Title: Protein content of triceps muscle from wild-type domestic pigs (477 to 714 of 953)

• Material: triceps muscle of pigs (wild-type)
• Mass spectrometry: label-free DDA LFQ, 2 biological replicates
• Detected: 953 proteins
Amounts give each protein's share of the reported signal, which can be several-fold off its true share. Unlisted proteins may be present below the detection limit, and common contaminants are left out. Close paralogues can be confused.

id	protein name	abundance (ppm)	found in
XP_003126645.3	tubulin alpha-8 chain	21	2/2
XP_005666819.2	general vesicular transport factor p115	21	2/2
XP_003133690.2	fibronectin	21	2/2
GSTO1	Glutathione S-transferase omega-1	21	2/2
XP_020935759.1	nucleosome assembly protein 1-like 4 isoform X2	21	2/2
XP_003129051.1	electron transfer flavoprotein-ubiquinone oxidoreductase, mitochondrial isoform X1	21	2/2
NP_001137400.1	xin actin-binding repeat-containing protein 1	21	2/2
XP_020919974.1	bifunctional glutamate/proline--tRNA ligase isoform X2	21	2/2
NP_001230317.1	heat shock protein beta-7	21	2/2
NP_001192023.1	ubiquitin-conjugating enzyme E2 variant 1	21	2/2
NP_001139772.1	fascin	21	2/2
UCHL3	Ubiquitin carboxyl-terminal hydrolase isozyme L3	20	2/2
XP_001925819.3	ubiquitin carboxyl-terminal hydrolase 5 isoform X3	20	2/2
NP_001240850.1	mannose-6-phosphate isomerase	20	2/2
XP_001928729.1	malectin	20	2/2
XP_020943521.1	14-3-3 protein theta	20	2/2
NP_001230825.1	glutaredoxin-3	20	2/2
XP_001925115.3	inorganic pyrophosphatase	20	2/2
NP_998952.1	alpha-1-antichymotrypsin 2 precursor	20	2/2
XP_020920078.1	atypical kinase COQ8A, mitochondrial	20	2/2
RPS18	Small ribosomal subunit protein uS13	20	2/2
XP_003482544.2	60S ribosomal protein L27a	20	2/2
SLC25A6	ADP/ATP translocase 3	20	2/2
XP_020945146.1	4-trimethylaminobutyraldehyde dehydrogenase isoform X2	20	2/2
XP_020921569.1	collagen alpha-1(IV) chain	20	2/2
XP_020927778.1	calcium/calmodulin-dependent protein kinase type II subunit gamma isoform X24	20	2/2
PSME1	Proteasome activator complex subunit 1	20	2/2
XP_003128180.1	alpha-1B-glycoprotein	20	2/2
RPL27	Large ribosomal subunit protein eL27	20	2/2
XP_003127326.2	branched-chain-amino-acid aminotransferase, mitochondrial isoform X3	20	2/2
XP_005669508.1	tetranectin	19	2/2
XP_020933179.1	junctophilin-2	19	2/2
XP_020945718.1	glutathione S-transferase Mu 1-like isoform X2	19	2/2
XP_003358947.2	T-complex protein 1 subunit theta	19	2/2
XP_003131314.1	beta-2-glycoprotein 1 isoform X1	19	2/2
NP_001230514.1	ras-related C3 botulinum toxin substrate 1	19	2/2
XP_003131937.2	smoothelin-like protein 2 isoform X3	18	2/2
XP_020932224.1	T-complex protein 1 subunit epsilon isoform X1	18	2/2
XP_020920163.1	voltage-dependent L-type calcium channel subunit alpha-1S	18	2/2
XP_020945654.1	calsequestrin-2	18	2/2
XP_003133314.1	aspartate--tRNA ligase, cytoplasmic isoform X1	18	2/2
S100A6	Protein S100-A6	18	1/2
NP_001116558.1	basigin precursor	18	2/2
PHGDH	D-3-phosphoglycerate dehydrogenase	18	2/2
XP_020955035.1	spectrin beta chain, erythrocytic	18	2/2
NP_001230581.1	proteasome subunit alpha type-7	18	2/2
NP_001231758.1	40S ribosomal protein S13	18	2/2
RPL14	Large ribosomal subunit protein eL14	18	2/2
XP_020947160.1	myristoylated alanine-rich C-kinase substrate	18	2/2
RPL10	Large ribosomal subunit protein uL16	17	2/2
XP_003361930.1	NADH dehydrogenase	17	2/2
XP_003359029.4	NADH dehydrogenase	17	2/2
XP_020934835.1	bisphosphoglycerate mutase	17	2/2
XP_020944848.1	junctophilin-1	17	2/2
XP_005665953.2	40S ribosomal protein S10 isoform X1	17	2/2
XP_005655861.2	programmed cell death protein 5	17	2/2
NP_001230377.1	eukaryotic translation initiation factor 4H isoform 2	17	2/2
AHCY	Adenosylhomocysteinase	17	2/2
NP_001103415.1	cadherin-13 precursor	17	2/2
XP_005672502.2	NADH dehydrogenase	17	2/2
XP_005663367.1	farnesyl pyrophosphate synthase isoform X4	17	2/2
XP_005671204.1	annexin A11 isoform X2	17	2/2
NP_001231672.1	NADH dehydrogenase	17	2/2
NP_001163993.1	T-complex protein 1 subunit eta	17	2/2
XP_005674537.3	beta-actin-like protein 2	17	1/2
XP_005673553.1	peroxiredoxin-4 isoform X2	17	2/2
XP_020949730.1	FH1/FH2 domain-containing protein 1 isoform X2	17	2/2
PSME2	Proteasome activator complex subunit 2	17	1/2
RAB1B	Ras-related protein Rab-1B	17	2/2
XP_020942213.1	40S ribosomal protein S15a isoform X2	16	2/2
RPS23	Small ribosomal subunit protein uS12	16	2/2
XP_020932070.1	lanC-like protein 1 isoform X2	16	2/2
XP_020951712.1	vesicle-associated membrane protein-associated protein A isoform X1	16	2/2
XP_001928025.1	proteasome subunit alpha type-3	16	2/2
XP_003121938.1	40S ribosomal protein S6 isoform X1	16	2/2
RPS26	Small ribosomal subunit protein eS26	16	2/2
NP_001182043.1	dynein light chain 1, cytoplasmic	16	2/2
NP_999535.1	adiponectin precursor	16	2/2
PRKAR1A	cAMP-dependent protein kinase type I-alpha regulatory subunit	16	2/2
QDPR	Dihydropteridine reductase	16	2/2
XP_003121223.2	beta-taxilin isoform X1	16	2/2
XP_003357957.2	protein ADP-ribosylarginine hydrolase-like protein 1 isoform X1	16	2/2
XP_020932909.1	ADP-ribosylation factor 1 isoform X3	16	2/2
NP_001161107.1	isovaleryl-CoA dehydrogenase, mitochondrial	16	2/2
NP_001231105.1	MICOS complex subunit MIC19	16	2/2
XP_001927782.1	polyadenylate-binding protein 1	16	2/2
XP_005660730.1	barrier-to-autointegration factor	16	2/2
XP_020946849.1	poly(rC)-binding protein 2 isoform X32	16	2/2
XP_001929620.1	heat shock protein beta-8	16	2/2
CACNG1	Voltage-dependent calcium channel gamma-1 subunit	16	2/2
XP_020939239.1	trimeric intracellular cation channel type A	16	2/2
XP_020923182.1	bleomycin hydrolase	15	2/2
XP_020943481.1	ATP-dependent RNA helicase DDX1	15	2/2
CDC42	Cell division control protein 42 homolog	15	2/2
XP_020930757.1	E3 ubiquitin-protein ligase TRIP12 isoform X31	15	2/2
XP_003124094.3	NADH dehydrogenase	15	2/2
XP_020953511.1	60S ribosomal protein L10a isoform X1	15	2/2
XP_003123930.2	lamin-B1	15	2/2
XP_005663224.1	NADH dehydrogenase	15	2/2
NP_001116568.1	hsp90 co-chaperone Cdc37	15	2/2
XP_020922794.1	prohibitin	15	2/2
XP_013853164.1	ras-related protein Rap-1b	15	2/2
UBE2D2	Ubiquitin-conjugating enzyme E2 D2	15	2/2
XP_005663949.1	prostaglandin E synthase 3 isoform X2	15	2/2
XP_020945342.1	heterogeneous nuclear ribonucleoprotein Q isoform X3	14	2/2
XP_001929185.1	eukaryotic translation initiation factor 2 subunit 2	14	2/2
XP_020930538.1	striated muscle preferentially expressed protein kinase	14	2/2
XP_005660979.1	26S protease regulatory subunit 6A isoform X2	14	2/2
XP_013835617.1	glyoxalase domain-containing protein 4	14	2/2
XP_020939989.1	heterogeneous nuclear ribonucleoprotein H isoform X7	14	2/2
XP_020944640.1	beta-1-syntrophin	14	2/2
XP_020951820.1	ubiquitin carboxyl-terminal hydrolase 14 isoform X2	14	2/2
XP_020945400.1	pre-B-cell leukemia transcription factor-interacting protein 1	14	2/2
NP_001230999.1	40S ribosomal protein S11	14	2/2
EIF2S3	Eukaryotic translation initiation factor 2 subunit 3	14	2/2
XP_020938399.1	NADH dehydrogenase	14	2/2
XP_005661711.1	heat shock 70 kDa protein 4	14	2/2
RABGGTA	Geranylgeranyl transferase type-2 subunit alpha	14	2/2
PAFAH1B1	Platelet-activating factor acetylhydrolase IB subunit alpha	14	2/2
XP_020929556.1	heterogeneous nuclear ribonucleoprotein F	14	2/2
NP_001230351.1	ATP-dependent (S)-NAD(P)H-hydrate dehydratase isoform 2	14	2/2
XP_001924218.1	carbonic anhydrase 1	14	1/2
XP_013834901.1	thy-1 membrane glycoprotein isoform X1	14	2/2
XP_003354151.1	cAMP-dependent protein kinase catalytic subunit alpha isoform X2	13	2/2
CAV1	Caveolin-1	13	2/2
RDX	Radixin	13	2/2
XP_020949163.1	hydroxysteroid dehydrogenase-like protein 2 isoform X1	13	2/2
XP_020947488.1	SH3 and cysteine-rich domain-containing protein 3 isoform X1	13	2/2
NP_001231616.1	60S ribosomal protein L36	13	2/2
XP_005656706.1	prolargin	13	2/2
XP_013852605.1	selenium-binding protein 1 isoform X4	13	2/2
XP_020939193.1	60S ribosomal protein L18a isoform X2	13	2/2
XP_020957544.1	heterogeneous nuclear ribonucleoprotein D0 isoform X4	13	2/2
EIF2S1	Eukaryotic translation initiation factor 2 subunit 1	13	2/2
XP_013849177.1	protein NipSnap homolog 3A-like isoform X2	13	2/2
XP_005655354.1	60S ribosomal protein L8	13	1/2
NP_001172107.1	NADH dehydrogenase	13	2/2
XP_001927840.1	carbonic anhydrase 2	13	1/2
XP_020938694.1	smoothelin-like protein 1	13	2/2
NP_001161113.1	copper transport protein ATOX1	13	2/2
XP_013851302.1	fumarylacetoacetate hydrolase domain-containing protein 2	13	2/2
XP_020935134.1	apoptosis-inducing factor 1, mitochondrial isoform X1	13	2/2
XP_005664048.1	nucleosome assembly protein 1-like 1 isoform X1	13	2/2
XP_003128181.1	40S ribosomal protein S5	12	2/2
XP_003135523.1	biglycan isoform X2	12	2/2
XP_020924272.1	eukaryotic translation initiation factor 4 gamma 1 isoform X17	12	2/2
XP_005665433.3	nexilin isoform X2	12	2/2
RTCB	RNA-splicing ligase RtcB homolog	12	2/2
ATP1B1	Sodium/potassium-transporting ATPase subunit beta-1	12	2/2
XP_013846116.1	nucleophosmin	12	2/2
XP_003480935.1	receptor expression-enhancing protein 5	12	2/2
XP_020951502.1	adenylate kinase 2, mitochondrial isoform X2	12	2/2
XP_020944390.1	triadin isoform X2	12	2/2
NP_001231372.1	NSFL1 cofactor p47	12	2/2
XP_020943085.1	calcineurin subunit B type 1	12	2/2
PREP	Prolyl endopeptidase	12	2/2
XP_020952581.1	nuclease-sensitive element-binding protein 1	12	2/2
RPL32	Large ribosomal subunit protein eL32	12	2/2
XP_020923404.1	complement component 1 Q subcomponent-binding protein, mitochondrial	12	2/2
XP_013843758.1	proliferation-associated protein 2G4 isoform X1	12	2/2
XP_020938823.1	very-long-chain 3-oxoacyl-CoA reductase isoform X1	12	2/2
NP_001038058.1	myozenin-2	12	1/2
XP_020931513.1	NADH dehydrogenase	12	2/2
TPM4	Tropomyosin alpha-4 chain	12	1/2
XP_005663912.1	heterogeneous nuclear ribonucleoprotein A1 isoform X2	12	2/2
XP_020919699.1	phosphotriesterase-related protein isoform X1	11	2/2
XP_005669590.1	inosine-5-monophosphate dehydrogenase 2 isoform X1	11	2/2
XP_005667427.1	transgelin isoform X1	11	2/2
RPN1	Dolichyl-diphosphooligosaccharide--protein glycosyltransferase subunit 1	11	2/2
XP_020923109.1	26S proteasome non-ATPase regulatory subunit 11	11	2/2
NP_001254623.2	ceruloplasmin precursor	11	2/2
XP_003358655.1	profilin-2 isoform X2	11	2/2
NP_001123450.1	cytochrome b-c1 complex subunit 9	11	2/2
NP_001231575.1	NADH dehydrogenase	11	2/2
NP_001230149.1	lon protease homolog, mitochondrial	11	2/2
XP_003484071.1	calumenin isoform X1	11	2/2
NP_001106688.1	60S ribosomal protein L7	11	2/2
XP_020950042.1	26S protease regulatory subunit 6B	11	2/2
XP_020930797.1	heterogeneous nuclear ribonucleoprotein A3 isoform X5	11	2/2
XP_020947410.1	protein phosphatase 1 regulatory subunit 1A	11	1/2
XP_003360255.2	proteasome subunit alpha type-2	11	2/2
XP_020937243.1	cytoplasmic dynein 1 heavy chain 1	11	2/2
NP_001131091.1	40S ribosomal protein S3a	11	2/2
NP_001138374.1	proteasome subunit beta type-3	11	2/2
FITM1	Fat storage-inducing transmembrane protein 1	10	2/2
XP_020933514.1	60S ribosomal protein L17 isoform X1	10	1/2
XP_003131820.1	60S ribosomal protein L23a	10	2/2
NP_001182048.1	protein disulfide-isomerase A6 precursor	10	1/2
XP_013854793.2	dnaJ homolog subfamily B member 4 isoform X1	10	2/2
GLRX	Glutaredoxin-1	10	1/2
XP_020930183.1	aspartyl aminopeptidase isoform X1	10	2/2
S100A11	Protein S100-A11	10	2/2
XP_020930641.1	secernin-3 isoform X3	10	2/2
XP_003126763.1	NADH dehydrogenase	9.9	2/2
NP_001138314.1	NADH dehydrogenase	9.9	2/2
XP_003134070.2	28S ribosomal protein S36, mitochondrial	9.9	2/2
ITIH1	Inter-alpha-trypsin inhibitor heavy chain H1	9.8	1/2
RAB11A	Ras-related protein Rab-11A	9.8	2/2
NP_001231205.1	thioredoxin-like protein 1	9.8	2/2
XP_020945028.1	acyl-protein thioesterase 1	9.7	2/2
XP_003121581.3	eukaryotic translation initiation factor 3 subunit J	9.7	2/2
XP_020921568.1	collagen alpha-2(IV) chain	9.7	2/2
XP_020924121.1	60S ribosomal protein L15 isoform X1	9.6	2/2
RPL23	Large ribosomal subunit protein uL14	9.6	1/2
XP_005663527.1	26S proteasome non-ATPase regulatory subunit 4 isoform X1	9.6	2/2
XP_020950008.1	heterogeneous nuclear ribonucleoprotein L	9.6	1/2
COPS4	COP9 signalosome complex subunit 4	9.6	2/2
XP_020953926.1	maleylacetoacetate isomerase isoform X3	9.5	2/2
PPP2CA	Serine/threonine-protein phosphatase 2A catalytic subunit alpha isoform	9.5	2/2
XP_020930619.1	nucleolin isoform X2	9.5	2/2
XP_003353925.2	mitochondrial carrier homolog 2	9.5	2/2
NP_001231080.1	26S protease regulatory subunit 4	9.5	2/2
XP_020944172.1	capZ-interacting protein isoform X1	9.4	2/2
XP_020932933.1	eukaryotic translation initiation factor 6 isoform X1	9.4	2/2
ITGB1BP2	Integrin beta-1-binding protein 2	9.3	2/2
XP_020957696.1	basic leucine zipper and W2 domain-containing protein 2 isoform X1	9.2	2/2
XP_003123372.1		9.1	2/2
NP_001231183.1	ras-related protein Rab-5C	9	2/2
XP_003127042.1	dnaJ homolog subfamily A member 2	9	2/2
XP_013854647.1	polyadenylate-binding protein 4 isoform X11	9	2/2
XP_020936660.1	calpastatin isoform X24	9	2/2
XP_003122917.2	pyruvate dehydrogenase protein X component, mitochondrial	8.9	2/2
XP_020921924.1	pigment epithelium-derived factor isoform X1	8.8	2/2
XP_020949539.1	peptidyl-prolyl cis-trans isomerase B	8.8	2/2
PSMC5	26S proteasome regulatory subunit 8	8.7	2/2
XP_003480823.2	NADH dehydrogenase	8.5	2/2
XP_020944849.1	elongin-C	8.5	2/2
XP_020946854.1	carnitine O-palmitoyltransferase 1, muscle isoform isoform X1	8.4	2/2
XP_005668813.2	band 3 anion transport protein isoform X1	8.4	1/2
XP_003122699.2	DNA damage-binding protein 1	8.4	2/2
CTSB	Cathepsin B	8.3	2/2
XP_001928782.2	26S protease regulatory subunit 10B	8.3	2/2
XP_013839887.1	isocitrate dehydrogenase	8.3	2/2
NP_001231909.1	prefoldin subunit 3	8.2	2/2
XP_020949443.1	probable D-lactate dehydrogenase, mitochondrial	8.2	2/2
NP_001231853.1	NADH dehydrogenase	8.1	2/2
XP_003483583.1	phosphoglycerate mutase 1	8.1	2/2
AKR1A1	Aldo-keto reductase family 1 member A1	8.1	1/2